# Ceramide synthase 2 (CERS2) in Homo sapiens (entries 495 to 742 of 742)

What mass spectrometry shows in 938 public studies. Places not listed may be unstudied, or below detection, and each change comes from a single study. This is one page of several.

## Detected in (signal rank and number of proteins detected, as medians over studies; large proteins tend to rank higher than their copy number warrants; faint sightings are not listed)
  iPSC-derived neurons	no. 4100 of 7500 (4 studies, 1900 to 5500)
  JeKo-1 cells	no. 3500 of 5500 (1 study)
  osteosarcoma cells	no. 4000 of 7100 (1 study)
  pelvis	no. 3500 of 5400 (1 study)
  pelvis bone marrow	no. 3600 of 5500 (1 study)
  intestinal epithelial cell monolayers	no. 3600 of 5500 (1 study)
  vertebra bone marrow	no. 3500 of 5400 (1 study)
  induced neurons	no. 4300 of 7800 (2 studies, 3900 to 4700)
  pancreatic stroma	no. 3500 of 5300 (1 study)
  MDA-MB-231-LM2 cells	no. 3600 of 5600 (1 study)
  HaCaT cells (Homo sapiens with Human alphaherpesvirus 1)	no. 3700 of 5800 (1 study)
  giant cell tumor of bone cells	no. 4100 of 7000 (1 study)
  HFFF-TERT fibroblasts (Homo sapiens with human cytomegalovirus)	no. 4100 of 7300 (1 study)
  A549-hACE2 cells (Homo sapiens with Severe acute respiratory syndrome coronavirus 2)	no. 4000 of 6700 (1 study)
  MRC-5 cells (Homo sapiens with Simian adenovirus Y25 with Severe acute respiratory syndrome coronavirus 2)	no. 3800 of 5900 (1 study)
  BJ-5ta cells	no. 3900 of 6400 (1 study)
  A549-hACE2 cells	no. 4000 of 6700 (1 study)
  osteoblasts	no. 4200 of 7100 (1 study)
  A549 cells (Homo sapiens with Simian adenovirus Y25 with Severe acute respiratory syndrome coronavirus 2)	no. 4000 of 6400 (1 study)
  Hs 578T cells	no. 3900 of 5800 (1 study)
  iPSC-derived retinal pigment epithelium	no. 4500 of 7600 (1 study)
  breast	no. 4400 of 7300 (1 study)
  cervical squamous cell carcinoma cells	no. 4200 of 6300 (1 study)
  MOLT-4 cells	no. 4100 of 6100 (1 study)
  fibroblasts (Homo sapiens with human cytomegalovirus)	no. 4300 of 6600 (1 study)
  Flp-In T-REx 293 cells	no. 4800 of 8300 (1 study)
  colon goblet cells	no. 4400 of 6800 (1 study)
  TEX cells	no. 4400 of 6800 (1 study)
  articular chondrocytes	no. 4600 of 7200 (1 study)
  skin organoid epidermis	no. 4600 of 7100 (1 study)
  medulloblastoma	no. 5300 of 8200 (1 study)
  medulloblastoma tumor	no. 5400 of 8300 (1 study)
  iPSC-derived neural cells	no. 5400 of 8300 (1 study)
  MEL202 R625G-DEG cells	no. 5400 of 7900 (1 study)
  Flp-In 293 cells	no. 5300 of 7700 (1 study)
  HFFF-TERT fibroblasts (Homo sapiens with Human betaherpesvirus 5)	no. 5400 of 7800 (1 study)
  NALM-6 cells	no. 5600 of 8100 (1 study)

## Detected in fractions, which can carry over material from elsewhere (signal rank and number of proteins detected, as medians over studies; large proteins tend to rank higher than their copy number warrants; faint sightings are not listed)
  SHEP21N cells, membranes	no. 120 of 3200 (1 study)
  MDA-MB-231 cells, membranes	no. 160 of 4300 (1 study)
  lung adenocarcinoma cell lines, membranes	no. 120 of 2200 (1 study)
  SK-N-AS cells, plasma membrane	no. 280 of 4400 (1 study)
  IMR-5 cells, plasma membrane	no. 290 of 4500 (1 study)
  SK-BR-3 cells, membranes	no. 220 of 2500 (1 study)
  AMO-1 cells, cell surface	no. 250 of 2600 (3 studies, 190 to 340)
  myeloma cell lines, cell surface	no. 160 of 850 (1 study)
  SH-SY5Y cells, plasma membrane	no. 380 of 4600 (1 study)
  glioblastoma cells, mitochondria-associated membranes	no. 500 of 7500 (1 study)
  HEK293T cells, REEP5-positive ER membrane vesicles	no. 400 of 3700 (1 study)
  SK-N-BE(2)-C cells, plasma membrane	no. 500 of 4900 (1 study)
  MDS-L cells, nucleus	no. 350 of 2400 (1 study)
  Kelly cells, plasma membrane	no. 420 of 3400 (1 study)
  neuroblastoma xenograft, plasma membrane	no. 480 of 4300 (1 study)
  lung, extracellular vesicles	no. 320 of 1800 (1 study)
  THP-1 macrophages, lipid droplets	no. 300 of 1600 (1 study)
  IMR-90 cells, insoluble fraction	no. 640 of 7300 (1 study)
  HEK293T cells, SEC61b-positive ER membrane vesicles	no. 310 of 1700 (1 study)
  SH-SY5Y cells, extracellular neuromelanin-like granules	no. 330 of 1900 (1 study)
  liver, microsomes	no. 490 of 3800 (1 study)
  NBL-S cells, plasma membrane	no. 560 of 4800 (1 study)
  Caco-2 cells, membranes	no. 420 of 2600 (1 study)
  NB-EBC1 cells, plasma membrane	no. 580 of 5000 (1 study)
  MCF7 cells, membrane and organelle fraction	no. 360 of 1800 (1 study)
  myoblasts, membranes	no. 480 of 3000 (1 study)
  HEK293 cells, polysome fractions 9-10	no. 480 of 2900 (1 study)
  MRC-5 cells, membranes	no. 470 of 2800 (1 study)
  PNT2 cells, membranes	no. 520 of 3000 (1 study)
  SH-SY5Y cells, cell surface	no. 460 of 2300 (1 study)
  blood plasma, extracellular vesicles	no. 520 of 2700 (2 studies, 360 to 680)
  IMR-90 cells, soluble fraction	no. 860 of 7100 (1 study)
  NLF cells, plasma membrane	no. 670 of 4300 (1 study)
  NGP cells, plasma membrane	no. 800 of 5500 (1 study)
  HEK293 cells, polysome fractions 11-20	no. 520 of 2300 (1 study)
  rhabdomyosarcoma cells, membranes	no. 750 of 4500 (1 study)
  RPMI 8226 cells, cell surface	no. 610 of 2900 (2 studies, 590 to 630)
  brain white matter, myelin	no. 820 of 4600 (1 study)
  fibroblasts, mitochondria-enriched membranes	no. 670 of 3100 (1 study)
  HCT116 cells, membranes	no. 750 of 3800 (1 study)
  K562 cells, mitochondria	no. 690 of 3100 (1 study)
  U2OS cells, mitochondrial membranes	no. 740 of 3600 (1 study)
  L363 cells, cell surface	no. 690 of 3000 (1 study)
  kidney tubulointerstitium, cellular fraction	no. 570 of 2000 (1 study)
  ARPE-19 cells, late endosomes	no. 630 of 2400 (1 study)
  MM.1S cells, cell surface	no. 700 of 2900 (1 study)
  HEK293T cells, mitochondria	no. 700 of 2800 (2 studies, 590 to 800)
  U2OS cells, mitochondria-enriched membranes	no. 830 of 3900 (1 study)
  virions (Zaire ebolavirus with Homo sapiens)	no. 770 of 3300 (1 study)
  glomerulus, cellular fraction	no. 660 of 2300 (1 study)
  HAP1 cells, mitochondria	no. 760 of 2700 (1 study)
  liver, low-speed pellet	no. 880 of 3600 (1 study)
  NCCIT cells, membranes	no. 860 of 3400 (1 study)
  HEK293 cells, mitochondria	no. 1100 of 5200 (2 studies, 980 to 1200)
  retinal pigment epithelium, mitochondria-enriched fraction	no. 990 of 4100 (1 study)
  pancreatic cancer cell lines, cell surface	no. 990 of 3600 (1 study)
  HEK293F cells, microsomes	no. 980 of 3500 (1 study)
  induced pluripotent stem cells, mitochondria-enriched membranes	no. 960 of 3300 (1 study)
  HEK293 cells, soluble fraction	no. 1100 of 4200 (1 study)
  HCT116 cells, nucleus	no. 1200 of 4700 (1 study)
  cerebral cortex, microvessels	no. 1500 of 6100 (1 study)
  HEK293T cells, microsomes	no. 1700 of 6400 (1 study)

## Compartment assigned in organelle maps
  endoplasmic reticulum	Flp-In 293 cells, MRC-5 cells, fibroblasts, HFFF2 cells, U2OS cells, liver, HEK293 cells, SGBS adipocytes, THP-1 cells, iNeurons, CFBE41o- cells, A549 cells

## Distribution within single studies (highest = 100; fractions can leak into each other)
  biliary tract cancer cell lines 100, central nervous system cancer cell lines 52, kidney cancer cell lines 50, liver cancer cell lines 46, down to haematopoietic and lymphoid cancer cell lines 24
  MCF7 cells 100, HCC1187 cells 77, SK-BR-3 cells 63, LCC2 cells 63, down to HCC1937 cells 41
  MCF7 cells 100, T47D cells 74, HCC1419 cells 65, SUM149PT cells 53, down to BT-20 cells 39
  hepatocytes 100, hepatic stellate cells 11, liver sinusoidal endothelial cells 7, Kupffer cells 4
  HL-60 cells 100, UT-7 cells 76, PLB-985 cells 72, HEL92.1.7 cells 70, down to SD-1 cells 26
  TT cells 100, SU.86.86 cells 49, KYSE-270 cells 17, COR-L24 cells 9
  fractions of trophectoderm stem cells: nanovesicles 100, whole 43, extracellular vesicles 31
  SK-N-AS cells 100, CAL-33 cells 57, Jurkat cells 41, HEK293T cells 31
  HuH-1 cells 100, HuH-6 cells 83, Huh7 cells 77, Hep3B cells 73, down to PH5CH hepatocytes 34
  MCF7 cells 100, NCI-H1975 cells 37, BLM cells 34, SK-MEL-147 cells 31, down to Jurkat cells 18
  AsPC-1 cells 100, MIA PaCa-2 cells 59, Panc 10.05 cells 47, HPAC cells 31, down to SW1990 cells 16
  HuH-1 cells 100, Huh-6 cells 83, Huh7 cells 77, Hep3B cells 73, down to PH5CM-LTb1 cells 20
  astrocytes 100, GIN8 cells 75, GIN31 cells 64, GIN28 cells 40
  GIN31 cells membranes 100, GIN8 cells membranes 93, astrocytes membranes 86, GIN28 cells membranes 42
  SK-OV-3 cells 100, A2780 cells 56, JHOC-5 cells 56, IGROV1 cells 53, down to NIH:OVCAR-3 cells 32
  fractions of HEK293T cells: REEP5-positive ER membrane vesicles 100, microsomes 16, whole 13
  fractions of HEK293T cells: SEC61b-positive ER membrane vesicles 100, microsomes 23, whole 11
  fractions of MDA-MB-231 cells: motile vesicles 100, blebbisomes 55, large extracellular vesicles 53, small extracellular vesicles 3

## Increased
  22Rv1 prostate cancer cells vs benign RWPE-1 cells, both in MEM [human 22Rv1 prostate cancer cells vs human RWPE-1 benign prostate epithelial cells]: 2.8× (n=3)
  PR8 virus with NS1 F103/M106 infection vs mock [human A549 cells]: 1.5× (n=6)
  EBV infection (2 days) vs uninfected [primary B cells isolated from human peripheral blood and cultured]: 1.7× (n=3)
  EBV infection (4 days) vs uninfected [primary B cells isolated from human peripheral blood and cultured]: 2.3× (n=3)
  EBV infection (7 days) vs uninfected [primary B cells isolated from human peripheral blood and cultured]: 1.7× (n=3)
  EBV infection (14 days) vs uninfected [primary B cells isolated from human peripheral blood and cultured]: 1.4× (n=3)
  triple-negative breast tumor vs matched adjacent non-tumor tissue [surgically resected breast tissue from patients with triple-negative breast cancer]: 2.9× (n=9)
  colon tumour vs non-tumour mucosa [extracellular vesicles isolated from the interstitium of human colon tissue]: 1.9× (n=10)
  STM METTL3 inhibitor vs DMSO [cultured human cells]: 1.4× (n=4)
  gefitinib-resistant HCC827/GR vs parental HCC827 [human HCC827 lung adenocarcinoma cells]: 2.7× (n=3)
  chronic heat stress 39 °C for 4 days vs 37 °C, wild type [human HEK293T cells]: 1.6× (n=3)
  day 12 of HC3X differentiation vs day 0 undifferentiated [human induced pluripotent stem cells undergoing hepatogenic differentiation]: 3.1× (n=4)
  day 20 of HC3X differentiation vs day 0 undifferentiated [human induced pluripotent stem cells undergoing hepatogenic differentiation]: 4.2× (n=4)
  HCMV infection (72 h) vs mock, in wild-type cells [human HFF-1 foreskin fibroblasts]: 1.5× (n=4)
  venetoclax-azacitidine resistant subline vs parental [human HL-60 acute myeloid leukemia cells]: 4× (n=4)
  induced hepatocytes vs iPSCs, both control [induced hepatocytes differentiated from human iPSCs in culture vs human induced pluripotent stem cells]: 1.8× (n=5)
  day 4 of differentiation vs day 0 iPSCs [human Ff-I01 iPSCs differentiated into hepatocyte-like cells in 2D culture]: 1.9× (n=2)
  day 7 of differentiation vs day 0 iPSCs [human Ff-I01 iPSCs differentiated into hepatocyte-like cells in 2D culture]: 3.1× (n=3)
  day 9 of differentiation vs day 0 iPSCs [human Ff-I01 iPSCs differentiated into hepatocyte-like cells in 2D culture]: 3.4× (n=3)
  day 11 of differentiation vs day 0 iPSCs [human Ff-I01 iPSCs differentiated into hepatocyte-like cells in 2D culture]: 5.4× (n=3); this study has 3 more such comparisons
  chronic BRAF-inhibitor resistant vs parental, both DMSO-treated [human K029A melanoma cells]: 1.5× (n=3)
  hepatocellular carcinoma tumor vs adjacent non-tumorous liver [immune cell-depleted cell pellets (tumor, hepatocyte and stromal cells) from liver tissue of patients with hepatocellular carcinoma]: 1.7× (n=29)
  LNCaP prostate cancer cells vs benign RWPE-1 cells, both in MEM [human LNCaP prostate cancer cells vs human RWPE-1 benign prostate epithelial cells]: 1.6× (n=3)
  PC3 prostate cancer cells vs benign RWPE-1 cells, both in MEM [human PC3 prostate cancer cells vs human RWPE-1 benign prostate epithelial cells]: 2.5× (n=3)
  palbociclib alone (enlarged) vs palbociclib plus Torin1 for 6 days [human RPE1 cells arrested in G1 with palbociclib]: 1.4× (n=3)
  FT671 vs DMSO, undifferentiated [human SH-SY5Y neuroblastoma cells]: 5× (n=3)
  PMA-differentiated M0 macrophages vs undifferentiated THP-1 monocytes [PMA-differentiated human THP-1 macrophages vs human THP-1 cells]: 2.2× (n=3)
  DON vs untreated [human U937 promonocytic cells]: 1.5× (n=3)
  DON plus prostratin vs untreated [human U937 promonocytic cells]: 1.5× (n=3)
  reconditioning with whole blood vs decellularized [tissue-engineered human veins]: 2.2× (n=15)

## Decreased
  thalidomide-degrader-resistant vs parental [human A1847 ovarian cancer cells]: 1.6× (n=4)
  PRDX6 knockdown vs control siRNA [human A549 lung carcinoma cells]: 1.7× (n=3)
  4 Gy ionizing radiation vs unirradiated, both control siRNA [human A549 lung carcinoma cells]: 1.8× (n=3)
  RS-35d (20 µM, 24 h) vs DMSO vehicle [human BxPC-3 pancreatic ductal adenocarcinoma cells]: 4.4× (n=3)
  3D culture vs 2D culture [human C3A hepatocellular carcinoma cells]: 1.6× (n=3)
  SARS-CoV-2 infection (24 h) vs mock [human Calu-3 cells]: 1.3× (n=3)
  day 120 vs day 0 of differentiation [human cerebral organoids derived from stem cells]: 2× (n=4)
  cortical organoids (IDMA medium) vs undifferentiated iPSCs [10-week cortical organoids differentiated from human induced pluripotent stem cells vs human induced pluripotent stem cells (UCLiOO017-A-1 line)]: 11× (n=3)
  Torin vs DMSO [cultured human cells (FamC set)]: 1.5× (n=4)
  Torin vs DMSO [cultured human cells (FamB set)]: 1.6× (n=4)
  conversion into adipocyte-like cells vs non-converted fibroblasts [normal human dermal fibroblasts cultured in vitro]: 2× (n=6)
  14 days of differentiation (PBS) vs undifferentiated [human neural stem cells differentiated in culture for 14 days vs human neural stem cells in culture]: 3.2× (n=3)
  embryoid body differentiation vs undifferentiated stem cells [embryoid bodies differentiated from human H9 embryonic stem cells vs human H9 embryonic stem cells]: 1.3× (n=3)
  5 µM DDI199 (48 h) vs untreated [patient-derived GNS166 glioma stem cells]: 2.1× (n=3)
  5 µM FRB44 vs untreated [patient-derived GNS166 glioma stem cells cultured as adherent neural stem cell cultures]: 2.1× (n=4)
  5 µM FRB56 vs untreated [patient-derived GNS166 glioma stem cells cultured as adherent neural stem cell cultures]: 2.5× (n=4)
  AIFM1 knockout vs wild type [AIFM1 complex size-exclusion fractions (100-200 kDa) of lysates from human HEK293T cells]: quantified only in Wild type (n=4)
  HNF4A DNA-binding domain deletion vs wild type, at day 9 [hepatic progenitor cells (day 9 of differentiation) derived from human embryonic stem cells]: 1.9× (n=4)
  HNF4A DNA-binding domain deletion vs wild type, at day 16 [immature hepatocytes (day 16 of differentiation) derived from human embryonic stem cells]: 1.7× (n=4)
  day 2 vs day 0 of neuronal differentiation [H9 human embryonic stem cells differentiating into induced neurons by NGN2 induction]: 1.5× (n=2)
  day 4 vs day 0 of neuronal differentiation [H9 human embryonic stem cells differentiating into induced neurons by NGN2 induction]: 2× (n=2)
  day 6 vs day 0 of neuronal differentiation [H9 human embryonic stem cells differentiating into induced neurons by NGN2 induction]: 1.8× (n=2)
  day 8 vs day 0 of neuronal differentiation [H9 human embryonic stem cells differentiating into induced neurons by NGN2 induction]: 1.6× (n=2); this study has 2 more such comparisons
  day 7 of neuronal induction vs undifferentiated iPSCs [human iPSC-derived cells carrying doxycycline-inducible NGN2, cultured feeder-free]: 2.3× (n=3)
  day 14 of neuronal induction vs undifferentiated iPSCs [human iPSC-derived cells carrying doxycycline-inducible NGN2, cultured feeder-free]: 2.3× (n=3)
  day 60 vs day 5 of maturation, wild type [human iPSC-derived cardiomyocytes]: 3.4× (n=3)
  passage 0 vs day 17 of differentiation [human induced pluripotent stem cells differentiated into keratinocytes in culture]: 1.7× (n=5)
  day 3 of neuronal differentiation vs undifferentiated iPSCs [human KOLF2.1J iPSCs differentiated into neurons in culture]: 1.6× (n=5)
  day 10 of neuronal differentiation vs undifferentiated iPSCs [human KOLF2.1J iPSCs differentiated into neurons in culture]: 2.6× (n=5)
  day 14 of neuronal differentiation vs undifferentiated iPSCs [human KOLF2.1J iPSCs differentiated into neurons in culture]: 3.1× (n=5)
  day 21 of neuronal differentiation vs undifferentiated iPSCs [human KOLF2.1J iPSCs differentiated into neurons in culture]: 2.8× (n=5)
  day 34 vs day 22 of differentiation [kidney organoids differentiated from human induced pluripotent stem cells]: 1.7× (n=3)
  differentiation day 2 (48 h) vs proliferating myoblasts (day -1) [immortalized human KM155C25 skeletal muscle satellite cells]: 1.4× (n=3)
  differentiation day 3 (72 h) vs proliferating myoblasts (day -1) [immortalized human KM155C25 skeletal muscle satellite cells]: 2× (n=3)
  differentiation day 4 (96 h) vs proliferating myoblasts (day -1) [immortalized human KM155C25 skeletal muscle satellite cells]: 2.5× (n=3)
  day 15 of differentiation vs day 0, wild type [human LUHMES cells differentiated towards neurons in culture]: 1.7× (n=3)
  miR-200c knockout vs wild type, both treated with 5 µM doxorubicin for 6 h [human MCF7 breast cancer cells]: 1.7× (n=3)
  formalin-fixed paraffin-embedded vs fresh frozen preservation [WHO grade I meningioma tumour tissue from patients]: 1.8× (n=8)
  day 10 vs day 1 of differentiation, without IGF1 [primary human myotubes differentiated in culture from skeletal muscle myoblasts in serum-free medium]: 2.6× (n=4)
  day 10 vs day 1 of differentiation, with IGF1 [primary human myotubes differentiated in culture from skeletal muscle myoblasts in serum-free medium]: 3× (n=4)
  10 µM TBBPA vs DMSO (8 days) [in vitro differentiated human SGBS adipocytes]: 1.6× (n=4)
  10 µM TCBPA vs DMSO (8 days) [in vitro differentiated human SGBS adipocytes]: 1.5× (n=4)
  500 nM decitabine vs untreated [human SKOV3-IP1 ovarian cancer cells]: 5× (n=3)

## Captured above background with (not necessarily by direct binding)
  UV-crosslinked biotinylated lipid pull-down (heavy channel) vs non-irradiated control [lipid pull-downs from human A549 cells fed with photoactivatable clickable sphingosine]: 5.6× (n=3)
  HA-SARS-CoV-2 NSP6 pull-down vs control pull-down [anti-HA pull-downs from human A549 cells expressing HA-tagged viral proteins]: 7.9× (n=4)
  V5-FFAR2 pull-down vs V5-EGFP pull-down, both after IFNα [anti-V5 pull-downs from human A549 cells expressing doxycycline-induced V5-tagged proteins]: quantified only in FFAR2 IFN (n=3)
  sHA1 pull-down vs biotin alone [pull-downs with NeutrAvidin beads from lysates of human bone marrow stromal cells]: quantified only in sHA1 (n=5)
  6psHA pull-down vs biotin alone [pull-downs with NeutrAvidin beads from lysates of human bone marrow stromal cells]: quantified only in 6psHA (n=5)
  3xFLAG-AMBRA1 pull-down vs 3xFLAG alone [anti-FLAG pull-downs from human BT-12 atypical teratoid rhabdoid tumor cells]: 2.1× (n=5)
  modified AMANZI A RNA pull-down vs sense control RNA pull-down [RNA pull-downs from nuclear extract of human cultured cells]: quantified only in AMANZI A modified (n=3)
  TXNDC15-GFP pull-down vs control IP [GFP pull-downs from human cultured epithelial cells]: quantified only in TXNDC15-GFP IP (n=2)
  x-alk-IAA probe with UV vs DMSO vehicle [neutravidin pull-downs of clicked probe-labeled proteins from human epithelial cancer cells]: 12× (n=4)
  x-alk-IAA probe with UV vs without UV [neutravidin pull-downs of clicked probe-labeled proteins from human epithelial cancer cells]: 5.5× (n=4)
  x-alk-TA probe with UV vs without UV [neutravidin pull-downs of clicked probe-labeled proteins from human epithelial cancer cells]: 2.9× (n=4)
  CD47 pull-down vs control vector [anti-HA pull-downs from human glioblastoma cells]: 2.3× (n=3)
  GFP-METTL9 pull-down vs GFP alone [GFP-Trap pull-downs from human HEK-293 T-REx Flp-In cells]: 10× (n=3)
  TurboID-CFTR WT pull-down vs non-transfected cells [streptavidin pull-downs of biotinylated proteins from human HEK293 cells]: quantified only in TurboID-CFTR WT (n=4)
  SLC6A8 wild-type pull-down vs GFP alone [Strep-Tactin pull-downs from human HEK293 Jump-In cells expressing Strep-HA tagged bait]: quantified only in SLC6A8 WT (n=2)
  RIPK2-miniTurbo pull-down vs GFP-miniTurbo, both DMSO [streptavidin pull-downs of miniTurbo proximity labelling in human Flp-In T-REx 293 cells]: 2.1× (n=3)
  ALFA-calnexin pull-down vs empty vector pull-down [anti-ALFA pull-downs from human HEK293T CNX knockout cells]: quantified only in ALFA-CNX (n=3)
  ZDHHC20(Y181G) vs wild-type ZDHHC20, both labelled with 18-Bz probe [probe-labelled, click-enriched proteins from human HEK293T cells overexpressing ZDHHC20]: 3.8× (n=4)
  ZDHHC7(L57G) vs wild-type ZDHHC7, both labelled with 20-Bz probe [probe-labelled, click-enriched proteins from human HEK293T cells overexpressing ZDHHC7]: 3× (n=4)
  ARL6IP1 homodimer (V1-ARL6IP1/V2-ARL6IP1) pull-down vs Venus control [GFP-Trap pull-downs from human HEK293T cells transiently expressing split-Venus constructs]: quantified only in ARL6IP1 homodimer (n=3)
  ARL6IP1-FAM134B heterodimer (V1-ARL6IP1/V2-FAM134B) pull-down vs Venus control [GFP-Trap pull-downs from human HEK293T cells transiently expressing split-Venus constructs]: quantified only in Heterodimer (n=3)
  FAM134B BiCAP pull-down vs control vector pull-down [anti-GFP BiCAP pull-downs from human HEK293T cells co-expressing V1 and V2 constructs]: 33× (n=3)
  FAM134B BiCAP pull-down vs control vector pull-down, both with Torin 1 [anti-GFP BiCAP pull-downs from human HEK293T cells co-expressing V1 and V2 constructs]: 44× (n=3)
  SFB-FAM134B pull-down vs SFB-empty pull-down, both with non-targeting siRNA [pull-downs of SFB-tagged proteins from human HEK293T cells]: quantified only in FAM134B NT (n=3)
  with hydroxylamine vs without hydroxylamine [acyl-biotin exchange pull-downs from human HEK293T cells]: quantified only in with hydroxylamine (n=2)
  ER-tag anti-HA IP vs control-tag IP [human HEK293T cells expressing EMC3-mScarlet epitope-tag constructs]: quantified only in ER IP (n=3)
  PRICKLE3 miniTurboID vs miniTurboID alone [streptavidin pull-downs of biotinylated proteins from human HEK293 T-REx cells expressing miniTurboID-V5]: 3.7× (n=5)
  pac-17-HDHA probe with UV vs without UV [primary human M2 macrophages differentiated from monocytes with M-CSF, probe pull-downs]: 6.3× (n=3)
  Flag-UBL3 pull-down vs Flag empty vector [anti-FLAG pull-downs from human MDA-MB-231 cells]: 5.5× (n=3)
  Flag-UBL3 pull-down vs Flag-UBL3 C113/114A mutant pull-down [anti-FLAG pull-downs from human MDA-MB-231 cells]: 7.1× (n=3)
  probe 2 vs Navtemadlin alone without probe [streptavidin-enriched proteins from human SJSA-1 cells photo-crosslinked with clickable probes]: quantified only in Probe 2 (n=4)
  OB-b3 probe (1 µM) vs null probe (20 µM) [biotin-azide Neutravidin pull-downs of photo-crosslinked probe-labelled proteins from human SJSA-1 cells]: quantified only in OB-b3 probe (n=4)
  OP-1 probe (10 µM) vs null probe (20 µM) [biotin-azide Neutravidin pull-downs of photo-crosslinked probe-labelled proteins from human SJSA-1 cells]: quantified only in OP-1 probe (n=4)
  PP-2 probe (5 µM) vs null probe (20 µM) [biotin-azide Neutravidin pull-downs of photo-crosslinked probe-labelled proteins from human SJSA-1 cells]: quantified only in PP-2 probe (n=4)
  OB-b3 probe vs parent compound OB-b alone [streptavidin-type (NeutrAvidin) enrichment of probe-labelled proteins from human SJSA-1 cells]: quantified only in probe (n=4)
  probe PP-2 vs parent compound without probe [biotin-neutravidin enrichments of photo-crosslinked, clicked proteins from human SJSA-1 osteosarcoma cells]: quantified only in probe (n=4)
  NS2A BioID vs negative control [BioID proximity-labelled proteins from human T-REx HEK293 cells]: 7.2× (n=3)
  NS4A BioID vs negative control [BioID proximity-labelled proteins from human T-REx HEK293 cells]: 6.7× (n=4)
  NS4B BioID vs negative control [BioID proximity-labelled proteins from human T-REx HEK293 cells]: 5.2× (n=4)
  GFP-FAM134B pull-down vs GFP alone [anti-GFP pull-downs from human U2OS cells]: 7.9× (n=3)
  endocytosed biotinylated capture vs control capture, normoxia [streptavidin pull-downs from human U87MG glioma cells]: 2.6× (n=3)

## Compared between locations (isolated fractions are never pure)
  primary adipocytes vs stromal vascular fraction [Homo sapiens]: 2.1× lower (n=7)
  membrane/organelle fraction vs cytosol, resting cells [Homo sapiens CD4+ T cells]: 2.6× higher (n=3)
  isolated cerebral vessels vs bulk cortical tissue [cortical brain tissue of healthy adult humans]: 3.6× higher (n=4)
  fibroblasts vs embryonic stem cells [Homo sapiens]: 1.7× higher (n=3)
  plasma membrane vs crude membrane in HBMEC/ciB cells [Homo sapiens HBMEC/ciB cells]: 1.5× lower (n=3)
  microsomes vs cell lysate [human HEK293T cells expressing cleavable epitope-tagged SEC61b]: 1.9× higher (n=3)
  hepatic stellate cells vs hepatocytes [Homo sapiens]: 8.6× lower (n=3)
  Huh-7 Lunet hepatoma cells vs HEK293 cells [Homo sapiens]: 2.9× higher (n=4)
  liver sinusoidal endothelial cells vs hepatocytes [Homo sapiens]: 11× lower (n=3)
  MCF-7 vs HEK293 cells [Homo sapiens]: 5.4× higher (n=3)
  MoVes vs small EVs [extracellular vesicles from human MDA-MB-231 breast cancer cells]: 34× higher (n=3)
  extruded nanovesicles vs whole cell lysate [Homo sapiens trophectoderm stem cells]: 2.1× higher (n=5)

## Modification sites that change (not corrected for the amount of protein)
  K131 acetylation (Q96G23): HDAC3 knockout with catalytically inactive HDAC3 vs wild type [human HAP1 cells]: 1.4× lower (n=3)
  S341 phosphorylation (Q96G23): 1 day vs 0 min of differentiation [human pluripotent stem cells differentiating into cerebral organoids]: 1.3× lower (n=4)
  S341 phosphorylation (Q96G23): 8 days vs 0 min of differentiation [human pluripotent stem cells differentiating into cerebral organoids]: 1.6× lower (n=4)
  S341 and/or T346 and/or S348 phosphorylation (Q96G23): hypoxia and glucose deprivation vs normoxia and glucose-replete [human T24 bladder cancer cells]: 1.6× higher (n=3)